## Ribonucleoside-diphosphate reductase (SAOUHSC_00743), Staphylococcus aureus [Q2G077]

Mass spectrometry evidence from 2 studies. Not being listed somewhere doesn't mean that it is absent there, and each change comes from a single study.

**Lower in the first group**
Staphylococcus aureus USA300 JE2 strains grown in Mueller-Hinton broth | monensin-resistant mutant 1 vs susceptible parent strain | 1.4x (n=2)
Staphylococcus aureus USA300 JE2 strains grown in Mueller-Hinton broth | monensin-resistant mutant 3 vs susceptible parent strain | 1.3x (n=2)
Staphylococcus aureus NCTC 8325 cultures in stationary growth phase | 3.13 µM I16 vs DMSO, stationary phase | 1.9x (n=3)